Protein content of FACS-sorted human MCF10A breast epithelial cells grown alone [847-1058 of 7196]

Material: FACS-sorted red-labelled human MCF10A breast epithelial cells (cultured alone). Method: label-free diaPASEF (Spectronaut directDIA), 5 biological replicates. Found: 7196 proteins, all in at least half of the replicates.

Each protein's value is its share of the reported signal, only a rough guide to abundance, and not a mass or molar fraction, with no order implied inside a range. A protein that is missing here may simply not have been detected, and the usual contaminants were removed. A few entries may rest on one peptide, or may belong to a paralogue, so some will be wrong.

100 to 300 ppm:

ABCF1
ACACA
ACOT13
ACOT7
ADSL
AIMP2
AK4
ALOX15B
ANP32E
ANXA11
ANXA7
AP1B1
ARF4
ARHGAP1
ARHGDIA
ATAD1
ATP6V1B2
ATXN2L
AVEN
BAG2
CAB39
CALD1
CAPZA1
CAVIN1
CBX3
CCAR2
CDC42
CDV3
CHCHD3
CIAPIN1
CLIC4
COLGALT1
CORO1B
CSRP1
CTNND1
CTPS1
CYP51A1
DARS2
DDX19A
DENR
DIAPH1
DLD
DNAJC3
DNAJC8
DNM2
DNPH1
DPYSL3
EBNA1BP2
EEF1E1
EHD3
EIF1AX
EIF2A
EIF3F
EIF3G
EIF3K
EIF4G2
EMD
ENO3
EPS8L2
ERLIN1
ESYT1
ETHE1
F11R
FAM162A
FARSB
FDFT1
GAR1
GEMIN5
GET3
GFM1
GLS
GM2A
GNA11
GNAI3
GNPDA1
GSPT1
GTPBP4
HDGFL2
HDHD5
HEATR1
HEXB
HMGB1
HMGN3
HNRNPUL2
HP1BP3
HPRT1
HSD17B12
HUWE1
HYOU1
IMPDH1
INF2
IPO9
IVD
KTN1
LAD1
LRRC47
LSM6
LYPLAL1
MANF
MAPRE1
MAT2B
MCCC2
MCM3
MRPL17
MRPS2
MRPS22
MRPS27
MRPS5
MRPS6
MT-CO1
MVD
MYOF
NAA50
NANS
NAP1L4
NDUFA4
NDUFA9
NDUFAF2
NDUFB10
NDUFB9
NDUFS2
NDUFS8
NIP7
NIPSNAP3A
NIT2
NMT1
NOMO3/NOMO2
NOP2
NPAS2
NPLOC4
NSDHL
NUDCD1
OPA1
OTUB1
PADI2
PAFAH1B1
PAPSS1
PBDC1
PCBP1
PDLIM4
PES1
PGRMC1
PHF5A
PITPNB
PLOD3
PMM2
PMVK
PNPLA8
POR
PPP2R2A
PREP
PRKAR2A
PRPS1
PSMB7
PSMD1
PTBP3
PYGL
RAB21
RABGGTA
RBM4
RPL37A
RPS27
RRAS2
RRP12
RRS1
S100A13
S100A9
SAMM50
SARS1
SCRIB
SEC23A
SEPTIN11
SF3A2
SLC1A5
SLC25A1
SLC25A12
SLC25A24
SLK
SMARCA5
SNRNP200
SNRPB2
SNX1
SON
SRP54
SRP68
SRP72
SYNE2
TECR
TES
TFRC
THRAP3
TIMM50
TMED5
TMED7
TMEM109
TMEM43
TMT1A
TMX3
TNKS1BP1
TOP2B
TPD52L2
TRA2B
TRIM25
TRIP6
TUBB6
TWF1
TXNDC17
UBE2K
UPF1
USO1
WDR18
XPOT